TIGIT proximity partners in human Jurkat T cells ligated with CD155 versus CD111

Jurkat T cells expressing the inhibitory checkpoint receptor TIGIT fused to the peroxidase APEX2 were exposed to either CD155 (PVR), TIGIT's main ligand, or CD111 (nectin-1), which does not bind TIGIT. APEX2 briefly biotinylates proteins within roughly 20 nanometres of the fusion, and these are captured on streptavidin and identified by mass spectrometry. Proteins higher with CD155 are candidates recruited to TIGIT when it is engaged by its ligand.

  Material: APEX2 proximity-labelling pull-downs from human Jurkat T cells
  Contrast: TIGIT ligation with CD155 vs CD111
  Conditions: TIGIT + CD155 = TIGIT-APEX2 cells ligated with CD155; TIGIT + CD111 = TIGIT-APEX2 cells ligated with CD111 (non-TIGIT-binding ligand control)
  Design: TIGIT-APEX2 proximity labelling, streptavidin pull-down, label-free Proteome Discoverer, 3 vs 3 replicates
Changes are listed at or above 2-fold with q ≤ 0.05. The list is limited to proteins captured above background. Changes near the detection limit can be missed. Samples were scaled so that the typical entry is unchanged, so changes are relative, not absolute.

Of 3483 proteins compared, 16 were higher and none lower in “TIGIT + CD155” than in “TIGIT + CD111”.

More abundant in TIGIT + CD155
CBLB: 12-fold, 3/3 agree; SDCBP: 4.9-fold, 3/3 agree; IST1: 4.1-fold, 3/3 agree; UBASH3B: 3.9-fold, 3/3 agree; CD2AP: 3.8-fold, 3/3 agree; NT5DC1: 3.6-fold, 3/3 agree; STAMBP: 3.5-fold, 3/3 agree; SH3KBP1: 3.4-fold, 3/3 agree; SNX12: 3.4-fold, 3/3 agree; SNX3: 3.2-fold, 3/3 agree; GRB2: 2.8-fold, 3/3 agree; VTA1: 2.7-fold, 3/3 agree; CRKL: 2.5-fold, 3/3 agree; RASGRP1: 2.3-fold, 3/3 agree; SWAP70: 2.2-fold, 3/3 agree; PDCD6IP: 2-fold, 3/3 agree.

Most of the proteins enriched after CD155 ligation fall into two groups: signalling adaptors and regulators (GRB2, CRKL, SH3KBP1, CBL-B, UBASH3B, RASGRP1) and endosomal sorting and ESCRT-associated proteins (IST1, VTA1, PDCD6IP, STAMBP, SNX3, SNX12, syntenin-1). This fits phosphorylation of TIGIT's tyrosine-based motifs followed by receptor internalisation. Proximity labelling reports nearness to the bait rather than direct binding.